== SCO3317 – Putative uroporphyrin-III C-methyltransferase/uroporphyrinogen-III synthase in Streptomyces coelicolor ==

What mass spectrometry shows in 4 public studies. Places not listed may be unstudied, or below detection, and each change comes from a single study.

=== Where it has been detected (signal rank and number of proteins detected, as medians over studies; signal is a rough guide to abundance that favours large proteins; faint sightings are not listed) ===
* cultured cells | rank 660 of 1900 (4 studies, 250 to 1400)

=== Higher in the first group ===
* Streptomyces coelicolor colonies grown on SFM agar; strain 2H1I vs wild type: 3.6x (n=3)
* Streptomyces coelicolor colonies grown on SFM agar; strain 8H1B vs wild type: 1.6x (n=3)
* Streptomyces coelicolor colonies grown on SFM agar; strain 9H1A vs wild type: 2.8x (n=3)